INO1 Inositol-3-phosphate synthase in Cryptococcus neoformans

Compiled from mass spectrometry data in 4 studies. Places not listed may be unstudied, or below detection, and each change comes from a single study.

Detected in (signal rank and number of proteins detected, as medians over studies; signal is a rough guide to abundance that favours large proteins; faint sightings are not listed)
cultured cells	#630 of 2700 (3 studies, 220 to 1000)

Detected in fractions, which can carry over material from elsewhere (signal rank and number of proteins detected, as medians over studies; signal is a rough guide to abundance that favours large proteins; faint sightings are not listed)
cultured cells, cytoplasm	#150 of 820 (1 study)

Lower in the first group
Cryptococcus neoformans serotype A strains cultured in YPD broth; hypervirulent isolate UgCl422 vs reference strain KN99α: 3.2× (n=4)